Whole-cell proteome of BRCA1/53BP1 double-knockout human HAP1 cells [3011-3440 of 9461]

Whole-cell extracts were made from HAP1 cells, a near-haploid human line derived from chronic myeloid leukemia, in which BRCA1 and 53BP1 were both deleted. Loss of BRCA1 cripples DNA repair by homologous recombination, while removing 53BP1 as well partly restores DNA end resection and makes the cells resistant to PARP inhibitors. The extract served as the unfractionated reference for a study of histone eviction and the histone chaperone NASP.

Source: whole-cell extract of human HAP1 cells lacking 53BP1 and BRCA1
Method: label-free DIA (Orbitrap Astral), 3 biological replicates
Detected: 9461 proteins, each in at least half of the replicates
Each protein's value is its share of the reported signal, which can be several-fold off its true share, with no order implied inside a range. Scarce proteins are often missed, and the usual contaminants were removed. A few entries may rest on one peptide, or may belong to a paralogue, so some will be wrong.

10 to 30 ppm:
AAR2 (Protein AAR2 homolog)
ABCB10 (ATP-binding cassette sub-family B member 10, mitochondrial)
ABI1 (Abl interactor 1)
ACAP2 (Arf-GAP with coiled-coil, ANK repeat and PH domain-containing protein 2)
ACD (Adrenocortical dysplasia protein homolog)
ACOT9 (Acyl-coenzyme A thioesterase 9, mitochondrial)
ADPRS (ADP-ribosylhydrolase ARH3)
AFF4 (AF4/FMR2 family member 4)
AKAP1 (A-kinase anchor protein 1, mitochondrial)
ALMS1 (Centrosome-associated protein ALMS1)
ANAPC7 (Anaphase-promoting complex subunit 7)
APC (Adenomatous polyposis coli protein)
ARAP1 (Arf-GAP with Rho-GAP domain, ANK repeat and PH domain-containing protein 1)
ARFGEF1/ARFGEF2 (Brefeldin A-inhibited guanine nucleotide-exchange protein 1)
ARHGAP35 (Rho GTPase-activating protein 35)
ASH2L (Set1/Ash2 histone methyltransferase complex subunit ASH2)
ASRGL1 (Isoaspartyl peptidase/L-asparaginase)
ATG5 (Autophagy protein 5)
ATP11C (Phospholipid-transporting ATPase IG)
ATP6V0A1 (V-type proton ATPase 116 kDa subunit a 1)
AURKA (Aurora kinase A)
B3GLCT (Beta-1,3-glucosyltransferase)
BAD (Bcl2-associated agonist of cell death)
BAIAP2L1 (BAR/IMD domain-containing adapter protein 2-like 1)
BCS1L (Mitochondrial chaperone BCS1)
BDH1 (D-beta-hydroxybutyrate dehydrogenase, mitochondrial)
BIRC6 (Dual E2 ubiquitin-conjugating enzyme/E3 ubiquitin-protein ligase BIRC6)
BLM (RecQ-like DNA helicase BLM)
C11orf54 (Ester hydrolase C11orf54)
C4A/C4B (Complement C4-A)
C5orf22 (UPF0489 protein C5orf22)
CASP6 (Caspase-6)
CBX8 (Chromobox protein homolog 8)
CCDC59 (Thyroid transcription factor 1-associated protein 26)
CCNB2 (G2/mitotic-specific cyclin-B2)
CCNK (Cyclin-K)
CD2AP (CD2-associated protein)
CD9 (CD9 antigen)
CDC23 (Cell division cycle protein 23 homolog)
CDC27 (Cell division cycle protein 27 homolog)
CDC40 (Pre-mRNA-processing factor 17)
CDC42BPB/CDC42BPA (Serine/threonine-protein kinase MRCK beta)
CDCA4 (Cell division cycle-associated protein 4)
CDCA7L (Cell division cycle-associated 7-like protein)
CDCA8 (Borealin)
CDH2 (Cadherin-2)
CDK9 (Cyclin-dependent kinase 9)
CDKN1B (Cyclin-dependent kinase inhibitor 1B)
CDKN2AIP (CDKN2A-interacting protein)
CHAF1A (Chromatin assembly factor 1 subunit A)
CHMP2B (Charged multivesicular body protein 2b)
CIAO1 (Probable cytosolic iron-sulfur protein assembly protein CIAO1)
CIAO2A (Cytosolic iron-sulfur assembly component 2A)
CLNS1A (Methylosome subunit pICln)
CMSS1 (Protein CMSS1)
CNOT11 (CCR4-NOT transcription complex subunit 11)
CNOT7 (CCR4-NOT transcription complex subunit 7)
COA7 (Cytochrome c oxidase assembly factor 7)
COG6 (Conserved oligomeric Golgi complex subunit 6)
COIL (Coilin)
COPS7A (COP9 signalosome complex subunit 7a)
CPNE7 (Copine-7)
CRABP1/CRABP2 (Cellular retinoic acid-binding protein 1)
CRABP2 (Cellular retinoic acid-binding protein 2)
CRADD (Death domain-containing protein CRADD)
CREB1 (Cyclic AMP-responsive element-binding protein 1)
CREG1 (Protein CREG1)
CRELD2 (Protein disulfide isomerase CRELD2)
CSNK1E/CSNK1D (Casein kinase I isoform epsilon)
CTCF/CTCFL (Transcriptional repressor CTCF)
CTSA (Lysosomal protective protein)
CTSC (Dipeptidyl peptidase 1)
CTSZ (Cathepsin Z)
CUL4A (Cullin-4A)
DBT (Lipoamide acyltransferase component of branched-chain alpha-keto acid dehydrogenase complex, mitochondrial)
DCTD (Deoxycytidylate deaminase)
DHX57/DHX36 (Putative ATP-dependent RNA helicase DHX57)
DIAPH2 (Protein diaphanous homolog 2)
DIS3L2 (DIS3-like exonuclease 2)
DLG1/DLG3/DLG2 (Disks large homolog 1)
DLG3 (Disks large homolog 3)
DLGAP5 (Disks large-associated protein 5)
DNAJC11 (DnaJ homolog subfamily C member 11)
DOCK7 (Dedicator of cytokinesis protein 7)
DOP1A (Protein DOP1A)
DPH5 (Diphthine methyl ester synthase)
DPYSL3 (Dihydropyrimidinase-related protein 3)
DUS2 (tRNA-dihydrouridine(20) synthase [NAD(P)+]-like)
DUS3L (tRNA-dihydrouridine(47) synthase [NAD(P)(+)]-like)
DYNC2H1 (Cytoplasmic dynein 2 heavy chain 1)
DYNLT1 (Dynein light chain Tctex-type 1)
ECT2 (Protein ECT2)
EED (Polycomb protein EED)
EIF1AD (Probable RNA-binding protein EIF1AD)
EIF2B4 (Translation initiation factor eIF2B subunit delta)
EPB41L5 (Band 4.1-like protein 5)
ERAP1 (Endoplasmic reticulum aminopeptidase 1)
ERCC1 (DNA excision repair protein ERCC-1)
ERI1 (3'-5' exoribonuclease 1)
EXOC1 (Exocyst complex component 1)
EXOC2 (Exocyst complex component 2)
EXOC4 (Exocyst complex component 4)
EXOSC5 (Exosome complex component RRP46)
FADD (FAS-associated death domain protein)
FAHD1 (Oxaloacetate tautomerase FAHD1, mitochondrial)
FANCE (Fanconi anemia group E protein)
FARP1 (FERM, ARHGEF and pleckstrin domain-containing protein 1)
FASTKD2 (FAST kinase domain-containing protein 2, mitochondrial)
FECH (Ferrochelatase, mitochondrial)
FGD1 (FYVE, RhoGEF and PH domain-containing protein 1)
FIRRM (FIGNL1-interacting regulator of recombination and mitosis)
FLYWCH1/FLYWCH2 (FLYWCH-type zinc finger-containing protein 1)
FNDC3A (Fibronectin type-III domain-containing protein 3A)
FNTB (Protein farnesyltransferase subunit beta)
FOXK1/FOXK2 (Forkhead box protein K1)
FOXRED1 (FAD-dependent oxidoreductase domain-containing protein 1)
FTO (Alpha-ketoglutarate-dependent dioxygenase FTO)
GABARAP (Gamma-aminobutyric acid receptor-associated protein)
GALM (Galactose mutarotase)
GALNT2 (Polypeptide N-acetylgalactosaminyltransferase 2)
GCAT (2-amino-3-ketobutyrate coenzyme A ligase, mitochondrial)
GCDH (Glutaryl-CoA dehydrogenase, mitochondrial)
GK (Glycerol kinase)
GLMN (Glomulin)
GNG5/GNG5B (Guanine nucleotide-binding protein G(I)/G(S)/G(O) subunit gamma-5)
GNL1 (Guanine nucleotide-binding protein-like 1)
GOLT1B (Vesicle transport protein GOT1B)
GPC3 (Glypican-3)
GPRASP2 (G-protein coupled receptor-associated sorting protein 2)
GRAMD1C (Protein Aster-C)
GRPEL2 (GrpE protein homolog 2, mitochondrial)
GSE1 (Genetic suppressor element 1)
GSK3B (Glycogen synthase kinase-3 beta)
GTPBP10 (GTP-binding protein 10)
HAUS8 (HAUS augmin-like complex subunit 8)
HELLS (Lymphoid-specific helicase)
HIP1 (Huntingtin-interacting protein 1)
HIRIP3 (HIRA-interacting protein 3)
HJURP (Holliday junction recognition protein)
HMGCL (Hydroxymethylglutaryl-CoA lyase, mitochondrial)
HMGN4 (High mobility group nucleosome-binding domain-containing protein 4)
HOXA9 (Homeobox protein Hox-A9)
HYCC1 (Hyccin)
ICAM5 (Intercellular adhesion molecule 5)
IFT27 (Intraflagellar transport protein 27 homolog)
IKBKB/CHUK (Inhibitor of nuclear factor kappa-B kinase subunit beta)
INTS11 (Integrator complex subunit 11)
INTS9 (Integrator complex subunit 9)
IPO8 (Importin-8)
ISOC2 (Isochorismatase domain-containing protein 2)
ITCH (E3 ubiquitin-protein ligase Itchy homolog)
ITM2C (Integral membrane protein 2C)
KATNA1 (Katanin p60 ATPase-containing subunit A1)
KCT2 (Keratinocyte-associated transmembrane protein 2)
KDM2B (Lysine-specific demethylase 2B)
KDSR (3-ketodihydrosphingosine reductase)
KEAP1 (Kelch-like ECH-associated protein 1)
KIAA1143 (Uncharacterized protein KIAA1143)
KIAA1671 (Uncharacterized protein KIAA1671)
KIF20A (Kinesin-like protein KIF20A)
KIF20B (Kinesin-like protein KIF20B)
KIF21A (Kinesin-like protein KIF21A)
L3HYPDH (Trans-3-hydroxy-L-proline dehydratase)
LACTB (Serine beta-lactamase-like protein LACTB, mitochondrial)
LAGE3 (EKC/KEOPS complex subunit LAGE3)
LAMB1 (Laminin subunit beta-1)
LAMTOR2 (Ragulator complex protein LAMTOR2)
LDAH (Lipid droplet-associated hydrolase)
LIN7A (Protein lin-7 homolog A)
LRSAM1 (E3 ubiquitin-protein ligase LRSAM1)
LYRM4 (LYR motif-containing protein 4)
LZTFL1 (Leucine zipper transcription factor-like protein 1)
MAN2B1 (Lysosomal alpha-mannosidase)
MAOA (Amine oxidase [flavin-containing] A)
MAP2K3 (Dual specificity mitogen-activated protein kinase kinase 3)
MAP7D3 (MAP7 domain-containing protein 3)
MAPKAPK2/MAPKAPK3/PRKX/… (MAP kinase-activated protein kinase 2)
MARCHF5 (E3 ubiquitin-protein ligase MARCHF5)
MARK2/MARK3/MARK1/… (Serine/threonine-protein kinase MARK2)
MAU2 (MAU2 chromatid cohesion factor homolog)
MAVS (Mitochondrial antiviral-signaling protein)
MBLAC2 (Acyl-coenzyme A thioesterase MBLAC2)
MCAM (Cell surface glycoprotein MUC18)
MCM3AP (Germinal-center associated nuclear protein)
MCRIP1 (Mapk-regulated corepressor-interacting protein 1)
MECP2 (Methyl-CpG-binding protein 2)
MED13L (Mediator of RNA polymerase II transcription subunit 13-like)
MED18 (Mediator of RNA polymerase II transcription subunit 18)
MED23 (Mediator of RNA polymerase II transcription subunit 23)
MED25 (Mediator of RNA polymerase II transcription subunit 25)
MED8 (Mediator of RNA polymerase II transcription subunit 8)
METTL2B (tRNA N(3)-cytidine methyltransferase METTL2B)
MGST1 (Microsomal glutathione S-transferase 1)
MICA (MHC class I polypeptide-related sequence A)
MICOS13 (MICOS complex subunit MIC13)
MICU2 (Calcium uptake protein 2, mitochondrial)
MINPP1 (Multiple inositol polyphosphate phosphatase 1)
MIS12 (Protein MIS12 homolog)
MLF2 (Myeloid leukemia factor 2)
MMS19 (MMS19 nucleotide excision repair protein homolog)
MOCS2 (Molybdopterin synthase catalytic subunit)
MORF4L2 (Mortality factor 4-like protein 2)
MPRIP (Myosin phosphatase Rho-interacting protein)
MPZL1 (Myelin protein zero-like protein 1)
MRPL10 (Large ribosomal subunit protein uL10m)
MRPL14 (Large ribosomal subunit protein uL14m)
MRPL21 (Large ribosomal subunit protein bL21m)
MRPL44 (Large ribosomal subunit protein mL44)
MRPL50 (Large ribosomal subunit protein mL50)
MRPL54 (Large ribosomal subunit protein mL54)
MRPS12 (Small ribosomal subunit protein uS12m)
MRPS15 (Small ribosomal subunit protein uS15m)
MRPS25 (Small ribosomal subunit protein mS25)
MRPS33 (Small ribosomal subunit protein mS33)
MRPS6 (Small ribosomal subunit protein bS6m)
MT-ATP8 (ATP synthase F(0) complex subunit 8)
MT-ND2 (NADH-ubiquinone oxidoreductase chain 2)
MT-ND5 (NADH-ubiquinone oxidoreductase chain 5)
MTA3 (Metastasis-associated protein MTA3)
MTCH1 (Mitochondrial carrier homolog 1)
MTCL2 (Microtubule cross-linking factor 2)
MTFR1 (Mitochondrial fission regulator 1)
MTMR1 (Phosphatidylinositol-3-phosphate phosphatase MTMR1)
MTR (Methionine synthase)
MYLK (Myosin light chain kinase, smooth muscle)
MYO18A (Unconventional myosin-XVIIIa)
MYO9A (Unconventional myosin-IXa)
MYOF (Myoferlin)
MZT2B/MZT2A (Mitotic-spindle organizing protein 2B)
NAA20 (N-alpha-acetyltransferase 20)
NAGK (N-acetyl-D-glucosamine kinase)
NAPRT (Nicotinate phosphoribosyltransferase)
NARS2 (Asparaginyl-tRNA synthetase)
NCAPD3 (Condensin-2 complex subunit D3)
NCAPH2 (Condensin-2 complex subunit H2)
NCBP3 (Nuclear cap-binding protein subunit 3)
NCDN (Neurochondrin)
NCK1 (SH2/SH3 adapter protein NCK1)
NCOR1 (Nuclear receptor corepressor 1)
NCOR2 (Nuclear receptor corepressor 2)
NCS1 (Neuronal calcium sensor 1)
NDUFAF5 (Arginine-hydroxylase NDUFAF5, mitochondrial)
NDUFB7 (NADH dehydrogenase [ubiquinone] 1 beta subcomplex subunit 7)
NDUFS4 (NADH dehydrogenase [ubiquinone] iron-sulfur protein 4, mitochondrial)
NECAP2 (Adaptin ear-binding coat-associated protein 2)
NFATC2IP (NFATC2-interacting protein)
NGDN (Neuroguidin)
NKAP (NF-kappa-B-activating protein)
NME7 (Nucleoside diphosphate kinase homolog 7)
NPTN (Neuroplastin)
NR2C1 (Nuclear receptor subfamily 2 group C member 1)
NRF1 (Nuclear respiratory factor 1)
NT5C3A (Cytosolic 5'-nucleotidase 3A)
NUDT10 (Diphosphoinositol polyphosphate phosphohydrolase 3-alpha)
NUDT12 (NAD-capped RNA hydrolase NUDT12)
NUDT19 (Acyl-coenzyme A diphosphatase NUDT19)
NUDT4B/NUDT4 (Diphosphoinositol polyphosphate phosphohydrolase NUDT4B)
NUDT9 (ADP-ribose pyrophosphatase, mitochondrial)
NUP42 (Nucleoporin NUP42)
NVL (Nuclear valosin-containing protein-like)
OGFR (Opioid growth factor receptor)
OPTN (Optineurin)
ORC3 (Origin recognition complex subunit 3)
ORC6 (Origin recognition complex subunit 6)
OSBPL3 (Oxysterol-binding protein-related protein 3)
OSGEP (tRNA N6-adenosine threonylcarbamoyltransferase)
PACS1 (Phosphofurin acidic cluster sorting protein 1)
PACSIN3 (Protein kinase C and casein kinase substrate in neurons protein 3)
PAK1IP1 (p21-activated protein kinase-interacting protein 1)
PALM (Paralemmin-1)
PARG (Poly(ADP-ribose) glycohydrolase)
PBRM1 (Protein polybromo-1)
PBX2/PBX1 (Pre-B-cell leukemia transcription factor 2)
PCYT1A/PCYT1B (Choline-phosphate cytidylyltransferase A)
PDXP (Chronophin)
PIGG (GPI ethanolamine phosphate transferase 2, catalytic subunit)
PIGS (GPI-anchor transamidase component PIGS)
PIH1D1 (PIH1 domain-containing protein 1)
PIK3CB (Phosphatidylinositol 4,5-bisphosphate 3-kinase catalytic subunit beta isoform)
PLA2G4A (Cytosolic phospholipase A2)
PLBD2 (Putative phospholipase B-like 2)
PLS1 (Plastin-1)
PNPO (Pyridoxine-5'-phosphate oxidase)
POGZ (Pogo transposable element with ZNF domain)
POLE (DNA polymerase epsilon catalytic subunit A)
POLI (DNA polymerase iota)
POLR1B (DNA-directed RNA polymerase I subunit RPA2)
POLR1D (DNA-directed RNA polymerases I and III subunit RPAC2)
POLR2D (DNA-directed RNA polymerase II subunit RPB4)
POLR3C (DNA-directed RNA polymerase III subunit RPC3)
POLR3F (DNA-directed RNA polymerase III subunit RPC6)
POP4 (Ribonuclease P protein subunit p29)
POU5F1 (POU domain, class 5, transcription factor 1)
PPIC (Peptidyl-prolyl cis-trans isomerase C)
PPP1R14A (Protein phosphatase 1 regulatory subunit 14A)
PPP1R2/PPP1R2B (Protein phosphatase inhibitor 2)
PPP6R2 (Serine/threonine-protein phosphatase 6 regulatory subunit 2)
PREB (Guanine nucleotide-exchange factor SEC12)
PRKAA1/PRKAA2 (5'-AMP-activated protein kinase catalytic subunit alpha-1)
PRPF38A (Pre-mRNA-splicing factor 38A)
PSRC1 (Proline/serine-rich coiled-coil protein 1)
PTBP3 (Polypyrimidine tract-binding protein 3)
PTPN9 (Tyrosine-protein phosphatase non-receptor type 9)
PTPRS (Receptor-type tyrosine-protein phosphatase S)
PURB (Transcriptional regulator protein Pur-beta)
PVR (Poliovirus receptor)
PYCR3 (Pyrroline-5-carboxylate reductase 3)
RAB31 (Ras-related protein Rab-31)
RAB3B (Ras-related protein Rab-3B)
RAB3D (Ras-related protein Rab-3D)
RAB4A (Ras-related protein Rab-4A)
RAB6B (Ras-related protein Rab-6B)
RABGGTA (Geranylgeranyl transferase type-2 subunit alpha)
RAI14 (Ankycorbin)
RAMAC/RAMACL (RNA guanine-N7 methyltransferase activating subunit)
RASA3 (Ras GTPase-activating protein 3)
REXO4 (RNA exonuclease 4)
RFT1 (Man(5)GlcNAc(2)-PP-dolichol translocation protein RFT1)
RIPK1 (Receptor-interacting serine/threonine-protein kinase 1)
RMC1 (Regulator of MON1-CCZ1 complex)
RMDN1 (Regulator of microtubule dynamics protein 1)
RMDN3 (Regulator of microtubule dynamics protein 3)
RNASEH2B (Ribonuclease H2 subunit B)
RNF141 (RING finger protein 141)
RNF25 (E3 ubiquitin-protein ligase RNF25)
RP2 (Protein XRP2)
RPIA (Ribose-5-phosphate isomerase)
RPRD2 (Regulation of nuclear pre-mRNA domain-containing protein 2)
RRAGA/RRAGB (Ras-related GTP-binding protein A)
RSF1 (Remodeling and spacing factor 1)
SAP30BP (SAP30-binding protein)
SATB1 (DNA-binding protein SATB1)
SCAMP4 (Secretory carrier-associated membrane protein 4)
SCLY (Selenocysteine lyase)
SCML2 (Sex comb on midleg-like protein 2)
SCO2 (Protein SCO2 homolog, mitochondrial)
SDHC (Succinate dehydrogenase cytochrome b560 subunit, mitochondrial)
SEC24A (Protein transport protein Sec24A)
SELENOF (Selenoprotein F)
SELENOO (Protein adenylyltransferase SelO, mitochondrial)
SETD7 (Histone-lysine N-methyltransferase SETD7)
SGF29 (SAGA-associated factor 29)
SGO2 (Shugoshin 2)
SH3GLB2/SH3GLB1 (Endophilin-B2)
SKA1 (SKA complex subunit 1)
SKA3 (Spindle and kinetochore-associated protein 3)
SKP2 (S-phase kinase-associated protein 2)
SLC25A22/SLC25A18 (Mitochondrial glutamate carrier 1)
SLC25A24 (Mitochondrial adenyl nucleotide antiporter SLC25A24)
SLC35A3 (UDP-N-acetylglucosamine transporter)
SLFN11 (Schlafen family member 11)
SLMAP (Sarcolemmal membrane-associated protein)
SMARCD1 (SWI/SNF-related matrix-associated actin-dependent regulator of chromatin subfamily D member 1)
SMC5 (Structural maintenance of chromosomes protein 5)
SMYD3 (Histone-lysine N-methyltransferase SMYD3)
SNCB (Beta-synuclein)
SNRNP27 (U4/U6.U5 small nuclear ribonucleoprotein 27 kDa protein)
SNUPN (Snurportin-1)
SNX17 (Sorting nexin-17)
SNX18 (Sorting nexin-18)
SP3 (Transcription factor Sp3)
SPC24 (Kinetochore protein Spc24)
SPECC1 (Cytospin-B)
SPIN1 (Spindlin-1)
SPR (Sepiapterin reductase)
SREK1 (Splicing regulatory glutamine/lysine-rich protein 1)
STAU2 (Double-stranded RNA-binding protein Staufen homolog 2)
STX5 (Syntaxin-5)
SUFU (Suppressor of fused homolog)
SURF6 (Surfeit locus protein 6)
TAOK1/TAOK3 (Serine/threonine-protein kinase TAO1)
TATDN1 (Deoxyribonuclease TATDN1)
TBCC (Tubulin-specific chaperone C)
TBL1XR1/TBL1X/TBL1Y (F-box-like/WD repeat-containing protein TBL1XR1)
TCAF1 (TRPM8 channel-associated factor 1)
TCEAL1 (Transcription elongation factor A protein-like 1)
TEX264 (Testis-expressed protein 264)
TFCP2 (Alpha-globin transcription factor CP2)
THOC5 (THO complex subunit 5)
TIMM29 (Mitochondrial import inner membrane translocase subunit Tim29)
TM7SF2 (Delta(14)-sterol reductase TM7SF2)
TMEM165 (Putative divalent cation/proton antiporter TMEM165)
TMEM205 (Transmembrane protein 205)
TMEM30A (Cell cycle control protein 50A)
TMEM41A (Transmembrane protein 41A)
TMT1A (Thiol S-methyltransferase TMT1A)
TOM1L1 (TOM1-like protein 1)
TOP3A (DNA topoisomerase 3-alpha)
TOR1AIP1 (Torsin-1A-interacting protein 1)
TRAPPC4 (Trafficking protein particle complex subunit 4)
TRIM24 (Transcription intermediary factor 1-alpha)
TRIM33 (E3 ubiquitin-protein ligase TRIM33)
TRPS1 (Zinc finger transcription factor Trps1)
TSPAN3 (Tetraspanin-3)
TTC19 (Tetratricopeptide repeat protein 19, mitochondrial)
TWSG1 (Twisted gastrulation protein homolog 1)
TXNL4A (Thioredoxin-like protein 4A)
TXNRD2 (Thioredoxin reductase 2, mitochondrial)
TYK2 (Non-receptor tyrosine-protein kinase TYK2)
UBE2D2 (Ubiquitin-conjugating enzyme E2 D2)
UBE4A (Ubiquitin conjugation factor E4 A)
UBE4B (Ubiquitin conjugation factor E4 B)
UBP1 (Upstream-binding protein 1)
UBQLN4/UBQLN1 (Ubiquilin-4)
UPRT (Uracil phosphoribosyltransferase homolog)
URB1 (Nucleolar pre-ribosomal-associated protein 1)
UTP3 (Something about silencing protein 10)
UTP6 (U3 small nucleolar RNA-associated protein 6 homolog)
UTRN (Utrophin)
VEZT (Vezatin)
VPS26C (Vacuolar protein sorting-associated protein 26C)
VPS53 (Vacuolar protein sorting-associated protein 53 homolog)
VRK3 (Serine/threonine-protein kinase VRK3)
WASF2 (Actin-binding protein WASF2)
WDR11 (WD repeat-containing protein 11)
WDR33 (pre-mRNA 3' end processing protein WDR33)
WDR44 (WD repeat-containing protein 44)
WDR46 (WD repeat-containing protein 46)
WDR73 (Integrator complex assembly factor WDR73)
WDR81 (WD repeat-containing protein 81)
WIZ (Protein Wiz)
XAB2 (Pre-mRNA-splicing factor SYF1)
XRCC1 (DNA repair protein XRCC1)
YAP1 (Transcriptional coactivator YAP1)
YIF1A (Protein YIF1A)
ZC3H14 (Zinc finger CCCH domain-containing protein 14)
ZC3H4 (Zinc finger CCCH domain-containing protein 4)
ZC3HAV1L (Zinc finger CCCH-type antiviral protein 1-like)
ZFAND6 (AN1-type zinc finger protein 6)
ZNF598 (E3 ubiquitin-protein ligase ZNF598)